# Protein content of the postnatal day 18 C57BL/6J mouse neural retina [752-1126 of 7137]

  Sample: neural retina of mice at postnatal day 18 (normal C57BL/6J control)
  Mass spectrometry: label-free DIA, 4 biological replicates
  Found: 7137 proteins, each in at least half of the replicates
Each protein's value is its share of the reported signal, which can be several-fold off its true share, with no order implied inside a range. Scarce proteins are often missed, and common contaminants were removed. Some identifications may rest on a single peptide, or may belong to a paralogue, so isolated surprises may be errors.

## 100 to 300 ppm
gene	protein id	protein name
Acin1	Q9JIX8	Apoptotic chromatin condensation inducer in the nucleus
Actr2	P61161	Actin-related protein 2
Aimp1	P31230	Aminoacyl tRNA synthase complex-interacting multifunctional protein 1
Aipl1	Q924K1	Aryl-hydrocarbon-interacting protein-like 1
As3mt	Q91WU5	Arsenite methyltransferase
Atp6v1f	Q9D1K2	V-type proton ATPase subunit F
Atp6v1g2	Q9WTT4	V-type proton ATPase subunit G 2
Bcat1	P24288	Branched-chain-amino-acid aminotransferase, cytosolic
Cap1	P40124	Adenylyl cyclase-associated protein 1
Cdc37	Q61081	Hsp90 co-chaperone Cdc37
Cdh2	P15116	Cadherin-2
Chchd2	Q9D1L0	Coiled-coil-helix-coiled-coil-helix domain-containing protein 2
Chd4	Q6PDQ2	Chromodomain-helicase-DNA-binding protein 4
Clta	O08585	Clathrin light chain A
Cmas	Q99KK2	N-acylneuraminate cytidylyltransferase
Cnpy2	Q9QXT0	Protein canopy homolog 2
Cntn1	P12960	Contactin-1
Copa	Q8CIE6	Coatomer subunit alpha
Cops4	O88544	COP9 signalosome complex subunit 4
Cops8	Q8VBV7	COP9 signalosome complex subunit 8
Coro2b	Q8BH44	Coronin-2B
Cox6b1	P56391	Cytochrome c oxidase subunit 6B1
Cplx4	Q80WM3	Complexin-4
Csnk2b	P67871	Casein kinase II subunit beta
Ctnna1	P26231	Catenin alpha-1
Cyrib	Q921M7	CYFIP-related Rac1 interactor B
Dars1	Q922B2	Aspartate--tRNA ligase, cytoplasmic
Dennd2b	Q924W7	DENN domain-containing protein 2B
Dhdh	Q9DBB8	Trans-1,2-dihydrobenzene-1,2-diol dehydrogenase
Dlg4	Q62108	Disks large homolog 4
Dnaja2	Q9QYJ0	DnaJ homolog subfamily A member 2
Dnajc5	P60904	DnaJ homolog subfamily C member 5
Dpp3	Q99KK7	Dipeptidyl peptidase 3
Dst	Q91ZU6	Dystonin
Eif2s1	Q6ZWX6	Eukaryotic translation initiation factor 2 subunit 1
Eif3f	Q9DCH4	Eukaryotic translation initiation factor 3 subunit F
Eif4h	Q9WUK2	Eukaryotic translation initiation factor 4H
Erp29	P57759	Endoplasmic reticulum resident protein 29
Espl1	P60330	Separin
Etfb	Q9DCW4	Electron transfer flavoprotein subunit beta
Farsa	Q8C0C7	Phenylalanine--tRNA ligase alpha subunit
Farsb	Q9WUA2	Phenylalanine--tRNA ligase beta subunit
Gls	D3Z7P3	Glutaminase kidney isoform, mitochondrial
Gnaq	P21279	Guanine nucleotide-binding protein G(q) subunit alpha
Gnas	P63094	Guanine nucleotide-binding protein G(s) subunit alpha isoforms short
Gorasp2	Q99JX3	Golgi reassembly-stacking protein 2
Gphn	Q8BUV3	Gephyrin
Gsr	P47791	Glutathione reductase, mitochondrial
Gsta4	P24472	Glutathione S-transferase A4
Gstm7	Q80W21	Glutathione S-transferase Mu 7
Gtpbp1	O08582	GTP-binding protein 1
Gucy1b1	O54865	Guanylate cyclase soluble subunit beta-1
Hibadh	Q99L13	3-hydroxyisobutyrate dehydrogenase, mitochondrial
Hnrnpul1	Q8VDM6	Heterogeneous nuclear ribonucleoprotein U-like protein 1
Hyou1	Q9JKR6	Hypoxia up-regulated protein 1
Ide	Q9JHR7	Insulin-degrading enzyme
Idh3g	P70404	Isocitrate dehydrogenase [NAD] subunit gamma 1, mitochondrial
Impdh2	P24547	Inosine-5'-monophosphate dehydrogenase 2
Impg1	Q8R1W8	Interphotoreceptor matrix proteoglycan 1
Ina	P46660	Alpha-internexin
Kars1	Q99MN1	Lysine--tRNA ligase
Krt18	P05784	Keratin, type I cytoskeletal 18
Lsm3	P62311	U6 snRNA-associated Sm-like protein LSm3
Lsm8	Q6ZWM4	U6 snRNA-associated Sm-like protein LSm8
Lypla1	P97823	Acyl-protein thioesterase 1
Mpdu1	Q9R0Q9	Mannose-P-dolichol utilization defect 1 protein
Myg1	Q9JK81	MYG1 exonuclease
Myh10	Q61879	Myosin-10
Myh9	Q8VDD5	Myosin-9
Nap1l4	Q78ZA7	Nucleosome assembly protein 1-like 4
Napg	Q9CWZ7	Gamma-soluble NSF attachment protein
Ndufs4	Q9CXZ1	NADH dehydrogenase [ubiquinone] iron-sulfur protein 4, mitochondrial
Ndufs7	Q9DC70	NADH dehydrogenase [ubiquinone] iron-sulfur protein 7, mitochondrial
Nedd4	P46935	E3 ubiquitin-protein ligase NEDD4
Nipsnap2	O55126	Protein NipSnap homolog 2
Nucks1	Q80XU3	Nuclear ubiquitous casein and cyclin-dependent kinase substrate 1
Pabpn1	Q8CCS6	Polyadenylate-binding protein 2
Pacsin2	Q9WVE8	Protein kinase C and casein kinase substrate in neurons protein 2
Pafah1b1	P63005	Platelet-activating factor acetylhydrolase IB subunit beta
Pcmt1	P23506	Protein-L-isoaspartate(D-aspartate) O-methyltransferase
Pdia4	P08003	Protein disulfide-isomerase A4
Pfas	Q5SUR0	Phosphoribosylformylglycinamidine synthase
Pfkm	P47857	ATP-dependent 6-phosphofructokinase, muscle type
Pgm2l1	Q8CAA7	Glucose 1,6-bisphosphate synthase
Ppp3ca	P63328	Protein phosphatase 3 catalytic subunit alpha
Prep	Q9QUR6	Prolyl endopeptidase
Prmt5	Q8CIG8	Protein arginine N-methyltransferase 5
Psma2	P49722	Proteasome subunit alpha type-2
Psmc1	P62192	26S proteasome regulatory subunit 4
Psmc5	P62196	26S proteasome regulatory subunit 8
Psmd2	Q8VDM4	26S proteasome non-ATPase regulatory subunit 2
Psmd3	P14685	26S proteasome non-ATPase regulatory subunit 3
Psmd8	Q9CX56	26S proteasome non-ATPase regulatory subunit 8
Ptbp1	P17225	Polypyrimidine tract-binding protein 1
Rab18	P35293	Ras-related protein Rab-18
Rac1	P63001	Ras-related C3 botulinum toxin substrate 1
Rcc2	Q8BK67	Protein RCC2
Rpl18a	P62717	Large ribosomal subunit protein eL20
Rpl21	O09167	Large ribosomal subunit protein eL21
Rpl31	P62900	Large ribosomal subunit protein eL31
Rpn2	Q9DBG6	Dolichyl-diphosphooligosaccharide--protein glycosyltransferase subunit 2
Rprd1b	Q9CSU0	Regulation of nuclear pre-mRNA domain-containing protein 1B
Rps11	P62281	Small ribosomal subunit protein uS17
Rps23	P62267	Small ribosomal subunit protein uS12
Sdhc	Q9CZB0	Succinate dehydrogenase cytochrome b560 subunit, mitochondrial
Sec23a	Q01405	Protein transport protein Sec23A
Selenbp1	P17563	Methanethiol oxidase
Septin6	Q9R1T4	Septin-6
Sf3a1	Q8K4Z5	Splicing factor 3A subunit 1
Sh3bgrl	Q9JJU8	Adapter Sh3bgrl
Skp1	Q9WTX5	S-phase kinase-associated protein 1
Slc1a2	P43006	Excitatory amino acid transporter 2
Smap	Q9R0P4	Small acidic protein
Smarcc2	Q6PDG5	SWI/SNF complex subunit SMARCC2
Smc3	Q9CW03	Structural maintenance of chromosomes protein 3
Smu1	Q3UKJ7	WD40 repeat-containing protein SMU1
Snrpa	Q62189	U1 small nuclear ribonucleoprotein A
Thyn1	Q91YJ3	Thymocyte nuclear protein 1
Tmed10	Q9D1D4	Transmembrane emp24 domain-containing protein 10
Tpd52	Q62393	Tumor protein D52
Ttyh1	Q9D3A9	Protein tweety homolog 1
Tuba4a	P68368	Tubulin alpha-4A chain
Yars1	Q91WQ3	Tyrosine--tRNA ligase, cytoplasmic

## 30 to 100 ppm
gene	accession	description
Aak1	Q3UHJ0	AP2-associated protein kinase 1
Aars1	Q8BGQ7	Alanine--tRNA ligase, cytoplasmic
Abracl	Q4KML4	Costars family protein ABRACL
Acad9	Q8JZN5	Complex I assembly factor ACAD9, mitochondrial
Acadm	P45952	Medium-chain specific acyl-CoA dehydrogenase, mitochondrial
Aco1	P28271	Cytoplasmic aconitate hydratase
Acsl3	Q9CZW4	Fatty acid CoA ligase Acsl3
Actl6a	Q9Z2N8	Actin-like protein 6A
Adrm1	Q9JKV1	Proteasomal ubiquitin receptor ADRM1
Ago2	Q8CJG0	Protein argonaute-2
Akr1e2	Q9DCT1	1,5-anhydro-D-fructose reductase
Aldh2	P47738	Aldehyde dehydrogenase, mitochondrial
Alg10b	Q3UGP8	Dol-P-Glc:Glc(2)Man(9)GlcNAc(2)-PP-Dol alpha-1,2-glucosyltransferase
Anxa1	P10107	Annexin A1
Ap1m1	P35585	AP-1 complex subunit mu-1
Ap3b2	Q9JME5	AP-3 complex subunit beta-2
Ap3d1	O54774	AP-3 complex subunit delta-1
Apeh	Q8R146	Acylamino-acid-releasing enzyme
Arcn1	Q5XJY5	Coatomer subunit delta
Arhgap1	Q5FWK3	Rho GTPase-activating protein 1
Arl8b	Q9CQW2	ADP-ribosylation factor-like protein 8B
Arpc1a	Q9R0Q6	Actin-related protein 2/3 complex subunit 1A
Arpc2	Q9CVB6	Actin-related protein 2/3 complex subunit 2
Asrgl1	Q8C0M9	Isoaspartyl peptidase/L-asparaginase
Atp2b2	Q9R0K7	Plasma membrane calcium-transporting ATPase 2
Atp5mk	Q78IK2	ATP synthase F(0) complex subunit k, mitochondrial
Atp6v0c	P63082	V-type proton ATPase 16 kDa proteolipid subunit c
Cadm3	Q99N28	Cell adhesion molecule 3
Calu	O35887	Calumenin
Camkv	Q3UHL1	CaM kinase-like vesicle-associated protein
Capza1	P47753	F-actin-capping protein subunit alpha-1
Ccar1	Q8CH18	Cell division cycle and apoptosis regulator protein 1
Cdc5l	Q6A068	Cell division cycle 5-like protein
Cdk5	P49615	Cyclin-dependent kinase 5
Ciapin1	Q8WTY4	Anamorsin
Clic1	Q9Z1Q5	Chloride intracellular channel protein 1
Copb2	O55029	Coatomer subunit beta'
Cope	O89079	Coatomer subunit epsilon
Copg1	Q9QZE5	Coatomer subunit gamma-1
Cops2	P61202	COP9 signalosome complex subunit 2
Cops3	O88543	COP9 signalosome complex subunit 3
Coro1c	Q9WUM4	Coronin-1C
Cox6c	Q9CPQ1	Cytochrome c oxidase subunit 6C
Cp	Q61147	Ceruloplasmin
Cplx3	Q8R1B5	Complexin-3
Crabp1	P62965	Cellular retinoic acid-binding protein 1
Creb1	Q01147	Cyclic AMP-responsive element-binding protein 1
Crk	Q64010	Adapter molecule crk
Crocc	Q8CJ40	Rootletin
Cse1l	Q9ERK4	Exportin-2
Csnk1a1	Q8BK63	Casein kinase I isoform alpha
Ctnna2	Q61301	Catenin alpha-2
Ctnnb1	Q02248	Catenin beta-1
Cul3	Q9JLV5	Cullin-3
Cyfip2	Q5SQX6	Cytoplasmic FMR1-interacting protein 2
Dclk1	Q9JLM8	Serine/threonine-protein kinase DCLK1
Dctn1	O08788	Dynactin subunit 1
Dctn4	Q8CBY8	Dynactin subunit 4
Ddx21	Q9JIK5	Nucleolar RNA helicase 2
Ddx39a	Q8VDW0	ATP-dependent RNA helicase DDX39A
Ddx6	P54823	Probable ATP-dependent RNA helicase DDX6
Dmxl2	Q8BPN8	DmX-like protein 2
Dnaja1	P63037	DnaJ homolog subfamily A member 1
Dnajc8	Q6NZB0	DnaJ homolog subfamily C member 8
Drap1	Q9D6N5	Dr1-associated corepressor
Ehd3	Q9QXY6	EH domain-containing protein 3
Eif2s3y	Q9Z0N2	Eukaryotic translation initiation factor 2 subunit 3, Y-linked
Eif3a	P23116	Eukaryotic translation initiation factor 3 subunit A
Eif3b	Q8JZQ9	Eukaryotic translation initiation factor 3 subunit B
Eif4b	Q8BGD9	Eukaryotic translation initiation factor 4B
Elavl2	Q60899	ELAV-like protein 2
Eloc	P83940	Elongin-C
Enoph1	Q8BGB7	Enolase-phosphatase E1
Eprs1	Q8CGC7	Bifunctional glutamate/proline--tRNA ligase
Erh	P84089	Enhancer of rudimentary homolog
Fasn	P19096	Fatty acid synthase
Fbl	P35550	rRNA 2'-O-methyltransferase fibrillarin
Fbxo2	Q80UW2	F-box only protein 2
Fen1	P39749	Flap endonuclease 1
Fip1l1	Q9D824	Pre-mRNA 3'-end-processing factor FIP1
Fis1	Q9CQ92	Mitochondrial fission 1 protein
Fkbp8	O35465	Peptidyl-prolyl cis-trans isomerase FKBP8
G3bp1	P97855	Ras GTPase-activating protein-binding protein 1
G3bp2	P97379	Ras GTPase-activating protein-binding protein 2
G6pc3	Q6NSQ9	Glucose-6-phosphatase 3
G6pdx	Q00612	Glucose-6-phosphate 1-dehydrogenase X
Gars1	Q9CZD3	Glycine--tRNA ligase
Glg1	Q61543	Golgi apparatus protein 1
Glod4	Q9CPV4	Glyoxalase domain-containing protein 4
Glyr1	Q922P9	Cytokine-like nuclear factor N-PAC
Gmps	Q3THK7	GMP synthase [glutamine-hydrolyzing]
Gnat2	P50149	Guanine nucleotide-binding protein G(t) subunit alpha-2
Gps1	Q99LD4	COP9 signalosome complex subunit 1
Grhpr	Q91Z53	Glyoxylate reductase/hydroxypyruvate reductase
Gstm1	P10649	Glutathione S-transferase Mu 1
Hcfc1	Q61191	Host cell factor 1
Hdac1	O09106	Histone deacetylase 1
Hdhd2	Q3UGR5	Haloacid dehalogenase-like hydrolase domain-containing protein 2
Hdlbp	Q8VDJ3	Vigilin
Hnrnpll	Q921F4	Heterogeneous nuclear ribonucleoprotein L-like
Hsdl1	Q8BTX9	Inactive hydroxysteroid dehydrogenase-like protein 1
Htatsf1	Q8BGC0	17S U2 SnRNP complex component HTATSF1
Ipo5	Q8BKC5	Importin-5
Ipo7	Q9EPL8	Importin-7
Itpa	Q9D892	Inosine triphosphate pyrophosphatase
Khdrbs1	Q60749	KH domain-containing, RNA-binding, signal transduction-associated protein 1
Kif2a	P28740	Kinesin-like protein KIF2A
Kif5b	Q61768	Kinesin-1 heavy chain
Kif5c	P28738	Kinesin heavy chain isoform 5C
Kyat1	Q8BTY1	Kynurenine--oxoglutarate transaminase 1
Lancl2	Q9JJK2	LanC-like protein 2
Lin7a	Q8JZS0	Protein lin-7 homolog A
Luc7l	Q9CYI4	Putative RNA-binding protein Luc7-like 1
Madd	Q80U28	MAP kinase-activating death domain protein
Map1a	Q9QYR6	Microtubule-associated protein 1A
Map1lc3a	Q91VR7	Microtubule-associated protein 1 light chain 3 alpha
Mapk15	Q80Y86	Mitogen-activated protein kinase 15
Mapk3	Q63844	Mitogen-activated protein kinase 3
Mapre1	Q61166	Microtubule-associated protein RP/EB family member 1
Mpi	Q924M7	Mannose-6-phosphate isomerase
Mt-Cyb	P00158	Cytochrome b
Mta2	Q9R190	Metastasis-associated protein MTA2
Mtch1	Q791T5	Mitochondrial carrier homolog 1
Mtch2	Q791V5	Mitochondrial carrier homolog 2
Mtpn	P62774	Myotrophin
Myo5a	Q99104	Unconventional myosin-Va
Nae1	Q8VBW6	NEDD8-activating enzyme E1 regulatory subunit
Naxe	Q8K4Z3	NAD(P)H-hydrate epimerase
Ncald	Q91X97	Neurocalcin-delta
Ncam2	O35136	Neural cell adhesion molecule 2
Ncdn	Q9Z0E0	Neurochondrin
Nckap1	P28660	Nck-associated protein 1
Ndrg1	Q62433	Protein NDRG1
Ndufa12	Q7TMF3	NADH dehydrogenase [ubiquinone] 1 alpha subcomplex subunit 12
Ndufa3	Q9CQ91	NADH dehydrogenase [ubiquinone] 1 alpha subcomplex subunit 3
Ndufa9	Q9DC69	NADH dehydrogenase [ubiquinone] 1 alpha subcomplex subunit 9, mitochondrial
Ndufb1	P0DN34	NADH dehydrogenase [ubiquinone] 1 beta subcomplex subunit 1
Ndufb11	O09111	NADH dehydrogenase [ubiquinone] 1 beta subcomplex subunit 11, mitochondrial
Ndufb8	Q9D6J5	NADH dehydrogenase [ubiquinone] 1 beta subcomplex subunit 8, mitochondrial
Ndufc2	Q9CQ54	NADH dehydrogenase [ubiquinone] 1 subunit C2
Ndufs8	Q8K3J1	NADH dehydrogenase [ubiquinone] iron-sulfur protein 8, mitochondrial
Nfasc	Q810U3	Neurofascin
Nipsnap1	O55125	Protein NipSnap homolog 1
Nop58	Q6DFW4	Nucleolar protein 58
Nr2e3	Q9QXZ7	Photoreceptor-specific nuclear receptor
Ntm	Q99PJ0	Neurotrimin
Nudc	O35685	Nuclear migration protein nudC
Ola1	Q9CZ30	Obg-like ATPase 1
Opa1	P58281	Dynamin-like GTPase OPA1, mitochondrial
Padi2	Q08642	Protein-arginine deiminase type-2
Paics	Q9DCL9	Bifunctional phosphoribosylaminoimidazole carboxylase/phosphoribosylaminoimidazole succinocarboxamide synthetase
Paip1	Q8VE62	Polyadenylate-binding protein-interacting protein 1
Pfdn2	O70591	Prefoldin subunit 2
Polr3d	Q91WD1	DNA-directed RNA polymerase III subunit RPC4
Ppa2	Q91VM9	Inorganic pyrophosphatase 2, mitochondrial
Ppm1a	P49443	Protein phosphatase 1A
Ppm1g	Q61074	Protein phosphatase 1G
Ppp5c	Q60676	Serine/threonine-protein phosphatase 5
Prkar1a	Q9DBC7	cAMP-dependent protein kinase type I-alpha regulatory subunit
Psat1	Q99K85	Phosphoserine aminotransferase
Psmc4	P54775	26S proteasome regulatory subunit 6B
Psmd13	Q9WVJ2	26S proteasome non-ATPase regulatory subunit 13
Psmd14	O35593	26S proteasome non-ATPase regulatory subunit 14
Psmd7	P26516	26S proteasome non-ATPase regulatory subunit 7
Psme1	P97371	Proteasome activator complex subunit 1
Ptges3	Q9R0Q7	Prostaglandin E synthase 3
Pycr3	Q9DCC4	Pyrroline-5-carboxylate reductase 3
Qars1	Q8BML9	Glutamine--tRNA ligase
Rab11b	P46638	Ras-related protein Rab-11B
Rab5a	Q9CQD1	Ras-related protein Rab-5A
Rad23b	P54728	UV excision repair protein RAD23 homolog B
Rala	P63321	Ras-related protein Ral-A
Rbm14	Q8C2Q3	RNA-binding protein 14
Rcc1	Q8VE37	Regulator of chromosome condensation
Rcn2	Q8BP92	Reticulocalbin-2
Rgs9bp	Q148R9	Regulator of G-protein signaling 9-binding protein
Rhot1	Q8BG51	Mitochondrial Rho GTPase 1
Rnh1	Q91VI7	Ribonuclease inhibitor
RO60	O08848	RNA-binding protein Ro60
Rpl10	Q6ZWV3	Large ribosomal subunit protein uL16
Rpl19	P84099	Large ribosomal subunit protein eL19
Rpl32	P62911	Large ribosomal subunit protein eL32
Rpl39	P62892	Large ribosomal subunit protein eL39
Rps21	Q9CQR2	Small ribosomal subunit protein eS21
Rps5	P97461	Small ribosomal subunit protein uS7
RtcA	Q9D7H3	RNA 3'-terminal phosphate cyclase
Safb	D3YXK2	Scaffold attachment factor B1
Safb2	Q80YR5	Scaffold attachment factor B2
Samm50	Q8BGH2	Sorting and assembly machinery component 50 homolog
Sart3	Q9JLI8	Spliceosome associated factor 3, U4/U6 recycling protein
Scamp1	Q8K021	Secretory carrier-associated membrane protein 1
Scrn1	Q9CZC8	Secernin-1
Sec11a	Q9R0P6	Signal peptidase complex catalytic subunit SEC11A
Sec31a	Q3UPL0	Protein transport protein Sec31A
Sephs1	Q8BH69	Selenide, water dikinase 1
Septin8	Q8CHH9	Septin-8
Serpinh1	P19324	Serpin H1
Sgip1	Q8VD37	SH3-containing GRB2-like protein 3-interacting protein 1
Slc17a7	Q3TXX4	Vesicular glutamate transporter 1
Slc25a18	Q9DB41	Mitochondrial glutamate carrier 2
Slc25a22	Q9D6M3	Mitochondrial glutamate carrier 1
Slc32a1	O35633	Vesicular inhibitory amino acid transporter
Smarca4	Q3TKT4	SWI/SNF-related matrix-associated actin-dependent regulator of chromatin subfamily A member 4
Smarcb1	Q9Z0H3	SWI/SNF-related matrix-associated actin-dependent regulator of chromatin subfamily B member 1
Smc1a	Q9CU62	Structural maintenance of chromosomes protein 1A
Sncg	Q9Z0F7	Gamma-synuclein
Snd1	Q78PY7	Staphylococcal nuclease domain-containing protein 1
Snw1	Q9CSN1	SNW domain-containing protein 1
Snx12	O70493	Sorting nexin-12
Snx3	O70492	Sorting nexin-3
Ssrp1	Q08943	FACT complex subunit SSRP1
Stam	P70297	Signal transducing adapter molecule 1
Stoml2	Q99JB2	Stomatin-like protein 2, mitochondrial
Stt3b	Q3TDQ1	Dolichyl-diphosphooligosaccharide--protein glycosyltransferase subunit STT3B
Sumo1	P63166	Small ubiquitin-related modifier 1
Supt6h	Q62383	Transcription elongation factor SPT6
Tars1	Q9D0R2	Threonine--tRNA ligase 1, cytoplasmic
Tbc1d2b	Q3U0J8	TBC1 domain family member 2B
Tcerg1	Q8CGF7	Transcription elongation regulator 1
Tecr	Q9CY27	Very-long-chain enoyl-CoA reductase
Tf	Q921I1	Serotransferrin
Tia1	P52912	Cytotoxic granule associated RNA binding protein TIA1
Tlcd3b	Q7TNV1	Ceramide synthase
Tlr13	Q6R5N8	Toll-like receptor 13
Tmem35a	Q9D328	Novel acetylcholine receptor chaperone
Tmx1	Q8VBT0	Thioredoxin-related transmembrane protein 1
Tnpo1	Q8BFY9	Transportin-1
Tnr	Q8BYI9	Tenascin-R
Tomm40	Q9QYA2	Mitochondrial import receptor subunit TOM40 homolog
Tpt1	P63028	Translationally-controlled tumor protein
Twf1	Q91YR1	Twinfilin-1
U2surp	Q6NV83	U2 snRNP-associated SURP motif-containing protein
Ube2m	P61082	NEDD8-conjugating enzyme Ubc12
Ublcp1	Q8BGR9	Ubiquitin-like domain-containing CTD phosphatase 1
Ubqln1	Q8R317	Ubiquilin-1
Ubxn1	Q922Y1	UBX domain-containing protein 1
Uchl3	Q9JKB1	Ubiquitin carboxyl-terminal hydrolase isozyme L3
Uggt1	Q6P5E4	UDP-glucose:glycoprotein glucosyltransferase 1
Uqcrb	Q9D855	Cytochrome b-c1 complex subunit 7
Uqcrh	P99028	Cytochrome b-c1 complex subunit 6, mitochondrial
Vapb	Q9QY76	Vesicle-associated membrane protein-associated protein B
Vars1	Q9Z1Q9	Valine--tRNA ligase
Vat1	Q62465	Synaptic vesicle membrane protein VAT-1 homolog
Vma21	Q78T54	Vacuolar ATPase assembly integral membrane protein Vma21
Vps26b	Q8C0E2	Vacuolar protein sorting-associated protein 26B
Vps29	Q9QZ88	Vacuolar protein sorting-associated protein 29
Vrk1	Q80X41	Serine/threonine-protein kinase VRK1
Vwa8	Q8CC88	von Willebrand factor A domain-containing protein 8
Wbp2	P97765	WW domain-binding protein 2
Xpnpep1	Q6P1B1	Xaa-Pro aminopeptidase 1
Xrn2	Q9DBR1	5'-3' exoribonuclease 2
Znf207	Q9JMD0	BUB3-interacting and GLEBS motif-containing protein ZNF207